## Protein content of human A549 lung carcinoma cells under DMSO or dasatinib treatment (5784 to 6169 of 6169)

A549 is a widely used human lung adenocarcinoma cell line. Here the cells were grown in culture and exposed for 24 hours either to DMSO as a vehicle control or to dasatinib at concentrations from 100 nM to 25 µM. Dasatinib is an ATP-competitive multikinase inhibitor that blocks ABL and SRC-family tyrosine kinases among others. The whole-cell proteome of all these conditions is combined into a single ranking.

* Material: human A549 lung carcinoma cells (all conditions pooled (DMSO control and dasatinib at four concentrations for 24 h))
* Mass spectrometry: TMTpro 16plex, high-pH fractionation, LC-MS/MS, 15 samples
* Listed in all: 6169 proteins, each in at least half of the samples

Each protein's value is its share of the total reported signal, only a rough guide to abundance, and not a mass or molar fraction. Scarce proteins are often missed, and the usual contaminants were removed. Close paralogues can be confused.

Symbol,Protein,Abundance (ppm)
MAZ,Myc-associated zinc finger protein,2.5
CPEB4,Cytoplasmic polyadenylation element-binding protein 4,2.5
PCGF6,Polycomb group RING finger protein 6,2.5
CDAN1,Codanin-1,2.5
ZNF451,E3 SUMO-protein ligase ZNF451,2.5
WWTR1,WW domain-containing transcription regulator protein 1,2.5
HEXIM2,Protein HEXIM2,2.5
DAPK1,Death-associated protein kinase 1,2.5
DGLUCY,"D-glutamate cyclase, mitochondrial",2.5
WWC1,Protein KIBRA,2.5
MTPN,Myotrophin,2.5
DHRS13,Dehydrogenase/reductase SDR family member 13,2.5
CLASRP,CLK4-associating serine/arginine rich protein,2.5
VCPKMT,Protein N-lysine methyltransferase METTL21D,2.5
TRIM41,E3 ubiquitin-protein ligase TRIM41,2.5
PHC2,Polyhomeotic-like protein 2,2.5
ZNF512B,Zinc finger protein 512B,2.5
NKTR,NK-tumor recognition protein,2.5
ZHX1,Zinc fingers and homeoboxes protein 1,2.5
ROBO1,Roundabout homolog 1,2.5
VPS39,Vam6/Vps39-like protein,2.5
ZBTB33,Transcriptional regulator Kaiso,2.4
CHEK2,Serine/threonine-protein kinase Chk2,2.4
PIBF1,Progesterone-induced-blocking factor 1,2.4
NHS,Actin remodeling regulator NHS,2.4
NBEA,Neurobeachin,2.4
AP1S2,AP-1 complex subunit sigma-2,2.4
AP1AR,AP-1 complex-associated regulatory protein,2.4
LTBP1,Latent-transforming growth factor beta-binding protein 1,2.4
STAG1,Cohesin subunit SA-1,2.4
SNX33,Sorting nexin-33,2.4
RPP40,Ribonuclease P protein subunit p40,2.4
KATNIP,Katanin-interacting protein,2.4
ARL6IP6,ADP-ribosylation factor-like protein 6-interacting protein 6,2.4
ZRSR2P1/ZRSR2,U2 small nuclear ribonucleoprotein auxiliary factor 35 kDa subunit-related protein 1,2.4
EYA3,Protein phosphatase EYA3,2.4
BCL2L11,Bcl-2-like protein 11,2.4
MAP3K4,Mitogen-activated protein kinase kinase kinase 4,2.4
TASOR2,Protein TASOR 2,2.4
PDE4DIP,Myomegalin,2.4
WDR41,WD repeat-containing protein 41,2.4
SINHCAF,SIN3-HDAC complex-associated factor,2.4
IFT20,Intraflagellar transport protein 20 homolog,2.4
ZDHHC14,Palmitoyltransferase ZDHHC14,2.4
CLN3,Battenin,2.4
AP5B1,AP-5 complex subunit beta-1,2.4
DTWD1,tRNA-uridine aminocarboxypropyltransferase 1,2.4
CCDC85B,Coiled-coil domain-containing protein 85B,2.3
TMEM192,Transmembrane protein 192,2.3
SPIRE1,Protein spire homolog 1,2.3
SASH1,SAM and SH3 domain-containing protein 1,2.3
MICB,MHC class I polypeptide-related sequence B,2.3
CYB5R4,Cytochrome b5 reductase 4,2.3
SMURF2,E3 ubiquitin-protein ligase SMURF2,2.3
TTC28,Tetratricopeptide repeat protein 28,2.3
ANKRD50,Ankyrin repeat domain-containing protein 50,2.3
WDR73,Integrator complex assembly factor WDR73,2.3
ITPR1,"Inositol 1,4,5-trisphosphate-gated calcium channel ITPR1",2.3
KCT2,Keratinocyte-associated transmembrane protein 2,2.3
HECTD4,Probable E3 ubiquitin-protein ligase HECTD4,2.3
PIK3C2B,Phosphatidylinositol 4-phosphate 3-kinase C2 domain-containing subunit beta,2.3
PHF8,Histone lysine demethylase PHF8,2.3
RBM4B,RNA-binding protein 4B,2.3
GABRA5/GABRA1,Gamma-aminobutyric acid receptor subunit alpha-5,2.3
TBCEL,Tubulin-specific chaperone cofactor E-like protein,2.3
FBXW9,F-box/WD repeat-containing protein 9,2.3
PISD,"Phosphatidylserine decarboxylase proenzyme, mitochondrial",2.2
CAMK1,Calcium/calmodulin-dependent protein kinase type 1,2.2
POGK,Pogo transposable element with KRAB domain,2.2
CMTR2,Cap-specific mRNA (nucleoside-2'-O-)-methyltransferase 2,2.2
PRICKLE3,Prickle planar cell polarity protein 3,2.2
LEPROT,Leptin receptor gene-related protein,2.2
OTUD5,OTU domain-containing protein 5,2.2
ENY2,Transcription and mRNA export factor ENY2,2.2
UBL3,Ubiquitin-like protein 3,2.2
ZBED1,E3 SUMO-protein ligase ZBED1,2.2
MED10,Mediator of RNA polymerase II transcription subunit 10,2.2
FGD4,"FYVE, RhoGEF and PH domain-containing protein 4",2.2
GNA12,Guanine nucleotide-binding protein subunit alpha-12,2.2
PRPF18,Pre-mRNA-splicing factor 18,2.1
TSC22D4,TSC22 domain family protein 4,2.1
CDCA3,Cell division cycle-associated protein 3,2.1
PUS7L,Pseudouridylate synthase PUS7L,2.1
TNS4,Tensin-4,2.1
SERGEF,Secretion-regulating guanine nucleotide exchange factor,2.1
THBS4,Thrombospondin-4,2.1
ARHGAP39,Rho GTPase-activating protein 39,2.1
EPM2AIP1,EPM2A-interacting protein 1,2.1
CSPP1,Centrosome and spindle pole-associated protein 1,2.1
RUNDC1,RUN domain-containing protein 1,2.1
PBX1,Pre-B-cell leukemia transcription factor 1,2.1
WDR19,WD repeat-containing protein 19,2.1
SLC35E1,Solute carrier family 35 member E1,2.1
CHUK,Inhibitor of nuclear factor kappa-B kinase subunit alpha,2.1
GATC,"Glutamyl-tRNA(Gln) amidotransferase subunit C, mitochondrial",2.1
GRPEL2,"GrpE protein homolog 2, mitochondrial",2.1
CDH17,Cadherin-17,2.1
STX16,Syntaxin-16,2.1
BAP1,Ubiquitin carboxyl-terminal hydrolase BAP1,2.1
CENPC,Centromere protein C,2
DCBLD1,"Discoidin, CUB and LCCL domain-containing protein 1",2
ESPL1,Separin,2
KIF1A,Kinesin-like protein KIF1A,2
OBI1,ORC ubiquitin ligase 1,2
FEM1B,Protein fem-1 homolog B,2
ZWINT,Outer kinetochore KNL1 complex subunit ZWINT,2
OSBPL1A,Oxysterol-binding protein-related protein 1,2
PLEKHA1,Pleckstrin homology domain-containing family A member 1,2
STARD3,StAR-related lipid transfer protein 3,2
WDFY3,WD repeat and FYVE domain-containing protein 3,2
TNC,Tenascin,2
YPEL5,Protein yippee-like 5,2
SREBF1,Sterol regulatory element-binding protein 1,2
TAF5L,TAF5-like RNA polymerase II p300/CBP-associated factor-associated factor 65 kDa subunit 5L,2
ATL1,Atlastin-1,2
PPP6R2,Serine/threonine-protein phosphatase 6 regulatory subunit 2,2
SIK3,Serine/threonine-protein kinase SIK3,2
PAN2,PAN2-PAN3 deadenylation complex catalytic subunit PAN2,2
MAPK7,Mitogen-activated protein kinase 7,2
POLR3K,DNA-directed RNA polymerase III subunit RPC10,2
NLRX1,NLR family member X1,2
CRELD1,Protein disulfide isomerase CRELD1,2
KANSL1,KAT8 regulatory NSL complex subunit 1,2
UBTD2,Ubiquitin domain-containing protein 2,2
CTSS,Cathepsin S,2
PLEKHB2,Pleckstrin homology domain-containing family B member 2,2
RIN3,Ras and Rab interactor 3,2
GNB5,Guanine nucleotide-binding protein subunit beta-5,2
ACADS,"Short-chain specific acyl-CoA dehydrogenase, mitochondrial",2
ITFG2,KICSTOR complex protein ITFG2,1.9
HNF1B,Hepatocyte nuclear factor 1-beta,1.9
IDUA,Alpha-L-iduronidase,1.9
MAF1,Repressor of RNA polymerase III transcription MAF1 homolog,1.9
ADCK1,AarF domain-containing protein kinase 1,1.9
HERPUD1,Homocysteine-responsive endoplasmic reticulum-resident ubiquitin-like domain member 1 protein,1.9
RCHY1,RING finger and CHY zinc finger domain-containing protein 1,1.9
SH3BP5L,SH3 domain-binding protein 5-like,1.9
CABLES1,CDK5 and ABL1 enzyme substrate 1,1.9
CA2,Carbonic anhydrase 2,1.9
CDC42EP3,Cdc42 effector protein 3,1.9
SELENOO,"Protein adenylyltransferase SelO, mitochondrial",1.9
POLR2D,DNA-directed RNA polymerase II subunit RPB4,1.9
PPP1R16A,Protein phosphatase 1 regulatory subunit 16A,1.9
SLC35F2,Solute carrier family 35 member F2,1.9
SNX16,Sorting nexin-16,1.9
SNRNP48,U11/U12 small nuclear ribonucleoprotein 48 kDa protein,1.9
MATN2,Matrilin-2,1.9
TGFBRAP1,Transforming growth factor-beta receptor-associated protein 1,1.9
MARCHF7,E3 ubiquitin-protein ligase MARCHF7,1.9
EIF4ENIF1,Eukaryotic translation initiation factor 4E transporter,1.8
PPT2,Lysosomal thioesterase PPT2,1.8
HPS3,BLOC-2 complex member HPS3,1.8
PMF1,Polyamine-modulated factor 1,1.8
SCAPER,S phase cyclin A-associated protein in the endoplasmic reticulum,1.8
HYI,Putative hydroxypyruvate isomerase,1.8
LRRC8D,Volume-regulated anion channel subunit LRRC8D,1.8
TMEM131,Transmembrane protein 131,1.8
SPC25,Kinetochore protein Spc25,1.8
LCOR,Ligand-dependent corepressor,1.8
ERCC1,DNA excision repair protein ERCC-1,1.8
NRSN2,Neurensin-2,1.8
KMT2C,Histone-lysine N-methyltransferase 2C,1.8
EYA4,Protein phosphatase EYA4,1.8
ATG13,Autophagy-related protein 13,1.7
WDR47,WD repeat-containing protein 47,1.7
ABITRAM,Protein Abitram,1.7
LAMA3,Laminin subunit alpha-3,1.7
XPA,DNA repair protein complementing XP-A cells,1.7
MSRB2,"Methionine-R-sulfoxide reductase B2, mitochondrial",1.7
RSAD1,"Radical S-adenosyl methionine domain-containing protein 1, mitochondrial",1.7
BMPR2,Bone morphogenetic protein receptor type-2,1.7
ANAPC4,Anaphase-promoting complex subunit 4,1.7
MED20,Mediator of RNA polymerase II transcription subunit 20,1.6
NDC80,Kinetochore protein NDC80 homolog,1.6
JMY,Junction-mediating and -regulatory protein,1.6
SLC6A6,Sodium- and chloride-dependent taurine transporter,1.6
IQGAP2,Ras GTPase-activating-like protein IQGAP2,1.6
CRBN,Protein cereblon,1.6
ZBTB20,Zinc finger and BTB domain-containing protein 20,1.6
CLIP4,CAP-Gly domain-containing linker protein 4,1.6
DGKZ,Diacylglycerol kinase zeta,1.6
CHEK1,Serine/threonine-protein kinase Chk1,1.6
ELP5,Elongator complex protein 5,1.6
ZNF274,Neurotrophin receptor-interacting factor homolog,1.6
STRIP2,Striatin-interacting protein 2,1.6
TSEN15,tRNA-splicing endonuclease subunit Sen15,1.6
STK35,Serine/threonine-protein kinase 35,1.6
RNF34,E3 ubiquitin-protein ligase RNF34,1.6
RALGPS2,Ras-specific guanine nucleotide-releasing factor RalGPS2,1.6
TUBGCP4,Gamma-tubulin complex component 4,1.6
KDM5B,Lysine-specific demethylase 5B,1.6
DDX60L,Probable ATP-dependent RNA helicase DDX60-like,1.6
ASF1B,Histone chaperone ASF1B,1.6
PRR12,Proline-rich protein 12,1.5
WDR89,WD repeat-containing protein 89,1.5
UFSP2,Ufm1-specific protease 2,1.5
ZMYM1,Zinc finger MYM-type protein 1,1.5
STK32C,Serine/threonine-protein kinase 32C,1.5
TSEN2,tRNA-splicing endonuclease subunit Sen2,1.5
EPC2,Enhancer of polycomb homolog 2,1.5
DGKA,Diacylglycerol kinase alpha,1.5
ATP13A3,Polyamine-transporting ATPase 13A3,1.5
UBE2G2,Ubiquitin-conjugating enzyme E2 G2,1.5
FLVCR1,Choline/ethanolamine transporter FLVCR1,1.5
SANBR,SANT and BTB domain regulator of class switch recombination,1.5
TRIM27,Zinc finger protein RFP,1.5
SH3BP1/BARGIN,SH3 domain-binding protein 1,1.5
SLX4,Structure-specific endonuclease subunit SLX4,1.5
TCF3,Transcription factor E2-alpha,1.5
MT1F,Metallothionein-1F,1.5
UBR1,E3 ubiquitin-protein ligase UBR1,1.5
PGS1,"CDP-diacylglycerol--glycerol-3-phosphate 3-phosphatidyltransferase, mitochondrial",1.5
AGAP3/AGAP1,"Arf-GAP with GTPase, ANK repeat and PH domain-containing protein 3",1.5
LGALSL,Galectin-related protein,1.5
RPS6KC1,Ribosomal protein S6 kinase delta-1,1.5
CDK16,Cyclin-dependent kinase 16,1.5
ZNF106,Zinc finger protein 106,1.5
MAGI3,"Membrane-associated guanylate kinase, WW and PDZ domain-containing protein 3",1.5
CEP164,Centrosomal protein of 164 kDa,1.5
CHD6,Chromodomain-helicase-DNA-binding protein 6,1.5
NEK1,Serine/threonine-protein kinase Nek1,1.4
CNTROB,Centrobin,1.4
BRD1,Bromodomain-containing protein 1,1.4
ACOX3,Peroxisomal acyl-coenzyme A oxidase 3,1.4
GGNBP2,Gametogenetin-binding protein 2,1.4
ATAD2B,ATPase family AAA domain-containing protein 2B,1.4
RDH13,Retinol dehydrogenase 13,1.4
NMNAT1,Nicotinamide/nicotinic acid mononucleotide adenylyltransferase 1,1.4
SUFU,Suppressor of fused homolog,1.4
SIPA1,Signal-induced proliferation-associated protein 1,1.4
ASPM,Abnormal spindle-like microcephaly-associated protein,1.4
SKIL,Ski-like protein,1.4
RNF111,E3 ubiquitin-protein ligase Arkadia,1.4
TBC1D1,TBC1 domain family member 1,1.4
ANK2,Ankyrin-2,1.4
FAM171A2,Protein FAM171A2,1.4
MSL1,Male-specific lethal 1 homolog,1.4
FLYWCH1,FLYWCH-type zinc finger-containing protein 1,1.4
TEP1,Telomerase protein component 1,1.3
PARP12,Protein mono-ADP-ribosyltransferase PARP12,1.3
CYTH2,Cytohesin-2,1.3
LIX1L,LIX1-like protein,1.3
GTF3C6,General transcription factor 3C polypeptide 6,1.3
BSDC1,BSD domain-containing protein 1,1.3
PHLDB1,Pleckstrin homology-like domain family B member 1,1.3
PLAAT3,Phospholipase A and acyltransferase 3,1.3
MDM2,E3 ubiquitin-protein ligase Mdm2,1.3
BCL3,B-cell lymphoma 3 protein,1.3
AMMECR1,Nuclear protein AMMECR1,1.3
MTMR3,"Phosphatidylinositol-3,5-bisphosphate 3-phosphatase MTMR3",1.3
PLEKHF2,Pleckstrin homology domain-containing family F member 2,1.3
FAM117B,Protein FAM117B,1.3
FAM20B,Glycosaminoglycan xylosylkinase,1.3
DTL,Denticleless protein homolog,1.3
PTS,6-pyruvoyl tetrahydrobiopterin synthase,1.3
BCOR,BCL-6 corepressor,1.3
DOHH,Deoxyhypusine hydroxylase,1.3
XPO6,Exportin-6,1.3
PABIR1,PPP2R1A-PPP2R2A-interacting phosphatase regulator 1,1.2
RPGRIP1L,Protein fantom,1.2
GOLPH3L,Golgi phosphoprotein 3-like,1.2
DOK1,Docking protein 1,1.2
RECQL4,ATP-dependent DNA helicase Q4,1.2
NEBL,Nebulette,1.2
MGARP,Protein MGARP,1.2
FPGS,"Folylpolyglutamate synthase, mitochondrial",1.2
TAB3,TGF-beta-activated kinase 1 and MAP3K7-binding protein 3,1.2
LIMD2,LIM domain-containing protein 2,1.2
THBS1,Thrombospondin-1,1.2
LRP8,Low-density lipoprotein receptor-related protein 8,1.2
SPP1,Osteopontin,1.2
ZNF770,Zinc finger protein 770,1.2
CUEDC1,CUE domain-containing protein 1,1.2
TEDC2,Tubulin epsilon and delta complex protein 2,1.2
CRTC3,CREB-regulated transcription coactivator 3,1.2
MUS81,Structure-specific endonuclease subunit MUS81,1.2
KPTN,KICSTOR complex protein kaptin,1.2
DOP1B,Protein DOP1B,1.2
ZCRB1,Zinc finger CCHC-type and RNA-binding motif-containing protein 1,1.1
TMEM94,Transmembrane protein 94,1.1
ELF3,ETS-related transcription factor Elf-3,1.1
DDX49,Probable ATP-dependent RNA helicase DDX49,1.1
GPRASP2,G-protein coupled receptor-associated sorting protein 2,1.1
ZBTB38,Zinc finger and BTB domain-containing protein 38,1.1
MUC13,Mucin-13,1.1
DMAC2L,"ATP synthase subunit s, mitochondrial",1.1
HEXD,Hexosaminidase D,1.1
CAMKK2,Calcium/calmodulin-dependent protein kinase kinase 2,1.1
PLEKHM1,Pleckstrin homology domain-containing family M member 1,1.1
FBXO6,F-box only protein 6,1.1
NID1,Nidogen-1,1.1
ATAD5,ATPase family AAA domain-containing protein 5,1.1
ZC3H3,Zinc finger CCCH domain-containing protein 3,1.1
RGP1,RAB6A-GEF complex partner protein 2,1.1
NUDT18,8-oxo-dGDP phosphatase NUDT18,1.1
RERE,Arginine-glutamic acid dipeptide repeats protein,1.1
PPP2R3C,Serine/threonine-protein phosphatase 2A regulatory subunit B'' subunit gamma,1
NETO2,Neuropilin and tolloid-like protein 2,1
NAGPA,N-acetylglucosamine-1-phosphodiester alpha-N-acetylglucosaminidase,1
NUSAP1,Nucleolar and spindle-associated protein 1,1
NSD1,"Histone-lysine N-methyltransferase, H3 lysine-36 specific",1
RGS20/RGS19,Regulator of G-protein signaling 20,0.98
ANKRD2,Ankyrin repeat domain-containing protein 2,0.97
RAPGEF1,Rap guanine nucleotide exchange factor 1,0.97
HMGXB3,HMG domain-containing protein 3,0.95
FANCG,Fanconi anemia group G protein,0.95
MEGF8,Multiple epidermal growth factor-like domains protein 8,0.93
NECTIN3,Nectin-3,0.93
CAMKK1,Calcium/calmodulin-dependent protein kinase kinase 1,0.93
RHOT1,Mitochondrial Rho GTPase 1,0.92
MAST4/MAST2,Microtubule-associated serine/threonine-protein kinase 4,0.92
RIC8B,Chaperone Ric-8B,0.92
USP40,Ubiquitin carboxyl-terminal hydrolase 40,0.91
KIAA0319L,Dyslexia-associated protein KIAA0319-like protein,0.9
SPOP,Speckle-type POZ protein,0.88
ZFP28,Zinc finger protein 28 homolog,0.88
RABL2B/RABL2A,Rab-like protein 2B,0.88
ACOT8,Acyl-coenzyme A thioesterase 8,0.87
ZHX3,Zinc fingers and homeoboxes protein 3,0.86
CNTRL,Centriolin,0.86
CNTNAP1,Contactin-associated protein 1,0.84
KAT2A,Histone acetyltransferase KAT2A,0.84
HDAC7,Histone deacetylase 7,0.83
KIF20B,Kinesin-like protein KIF20B,0.82
RASSF7,Ras association domain-containing protein 7,0.82
BAD,Bcl2-associated agonist of cell death,0.82
NDFIP2,NEDD4 family-interacting protein 2,0.81
TBC1D31,TBC1 domain family member 31,0.79
BRCA1,Breast cancer type 1 susceptibility protein,0.76
CYB5D2,Neuferricin,0.76
BLTP3B,Bridge-like lipid transfer protein family member 3B,0.75
SOS2,Son of sevenless homolog 2,0.75
MAP3K3,Mitogen-activated protein kinase kinase kinase 3,0.74
SNX7,Sorting nexin-7,0.74
GNB4,Guanine nucleotide-binding protein subunit beta-4,0.73
RAMAC,RNA guanine-N7 methyltransferase activating subunit,0.73
BAHCC1,BAH and coiled-coil domain-containing protein 1,0.72
EID2,EP300-interacting inhibitor of differentiation 2,0.72
HIGD1A,"HIG1 domain family member 1A, mitochondrial",0.71
GSE1,Genetic suppressor element 1,0.7
ATXN7L3B,Ataxin-7-like protein 3B,0.68
SECISBP2,Selenocysteine insertion sequence-binding protein 2,0.68
PNMA8A,Paraneoplastic antigen-like protein 8A,0.67
TUBGCP5,Gamma-tubulin complex component 5,0.67
CUL9,Cullin-9,0.65
ZNF143/ZNF76,Zinc finger protein 143,0.64
SMOC1,SPARC-related modular calcium-binding protein 1,0.64
MAPKAP1,Target of rapamycin complex 2 subunit MAPKAP1,0.63
STK11IP,Serine/threonine-protein kinase 11-interacting protein,0.63
DTNBP1,Dysbindin,0.63
MGAT4B,"Alpha-1,3-mannosyl-glycoprotein 4-beta-N-acetylglucosaminyltransferase B",0.61
BMAL1,Basic helix-loop-helix ARNT-like protein 1,0.59
SPINDOC,Spindlin interactor and repressor of chromatin-binding protein,0.57
RBP1,Retinol-binding protein 1,0.57
TCHH,Trichohyalin,0.55
SLC7A6,Y+L amino acid transporter 2,0.53
CCDC88C,Protein Daple,0.53
SAPCD2,Suppressor APC domain-containing protein 2,0.51
BCL7C,B-cell CLL/lymphoma 7 protein family member C,0.49
SETMAR,Histone-lysine N-methyltransferase SETMAR,0.49
TGS1,Trimethylguanosine synthase,0.47
MTCL3,Microtubule cross-linking factor 3,0.47
COL6A3,Collagen alpha-3(VI) chain,0.46
RNF167,E3 ubiquitin-protein ligase RNF167,0.45
ATXN7,Ataxin-7,0.42
PIGG,"GPI ethanolamine phosphate transferase 2, catalytic subunit",0.42
RLIM,E3 ubiquitin-protein ligase RLIM,0.41
WWC2,Protein WWC2,0.41
PCDHB2,Protocadherin beta-2,0.41
TARS3,"Threonine--tRNA ligase 2, cytoplasmic",0.4
CASTOR2/CASTOR1,Cytosolic arginine sensor for mTORC1 subunit 2,0.4
ADAM15,Disintegrin and metalloproteinase domain-containing protein 15,0.39
FAM8A1,Protein FAM8A1,0.39
RNF115,E3 ubiquitin-protein ligase RNF115,0.29
TOB2,Protein Tob2,0.28
MZT2B/MZT2A,Mitotic-spindle organizing protein 2B,0.26
CEBPD,CCAAT/enhancer-binding protein delta,0.26
BAK1,Bcl-2 homologous antagonist/killer,0.23
PPP1R13B,Apoptosis-stimulating of p53 protein 1,0.23
SPICE1,Spindle and centriole-associated protein 1,0.22
ALKBH2,DNA oxidative demethylase ALKBH2,0.19
C1orf174,UPF0688 protein C1orf174,0.17
RUSC2,AP-4 complex accessory subunit RUSC2,0.17
ACD,Adrenocortical dysplasia protein homolog,0.16
NHLRC3,NHL repeat-containing protein 3,0.11
NUAK2,NUAK family SNF1-like kinase 2,0.054